# Bos taurus LARP1 La ribonucleoprotein 1, translational regulator

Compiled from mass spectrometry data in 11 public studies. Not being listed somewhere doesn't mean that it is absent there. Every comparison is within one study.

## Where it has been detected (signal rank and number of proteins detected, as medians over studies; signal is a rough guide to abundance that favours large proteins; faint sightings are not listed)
• corpus luteum [no. 460 of 1700 (1 study)]
• MDBK cells (Bos taurus with Caprine alphaherpesvirus 1) [no. 800 of 3100 (1 study)]
• MDBK cells [no. 830 of 3100 (1 study)]
• testis [no. 1200 of 4400 (1 study)]
• blastocyst [no. 980 of 2200 (2 studies, 900 to 1100)]
• cumulus cells [no. 1100 of 2100 (1 study)]
• endometrial epithelial cells [no. 1000 of 1700 (1 study)]
• arcuate nucleus [no. 1800 of 4300 (1 study)]
• rumen epithelium [no. 1600 of 3000 (1 study)]
• kidney [no. 2400 of 5200 (1 study)]
• anterior pituitary [no. 2600 of 3800 (1 study)]

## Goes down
• estrous cycle day 8-12 vs day 5-7 — corpus luteum of German Fleckvieh dairy cows — 1.9x (n=8)
• pregnancy month >7 vs month 1-2 — corpus luteum of German Fleckvieh dairy cows — quantified only in Pregnancy mo 1-2 (n=8)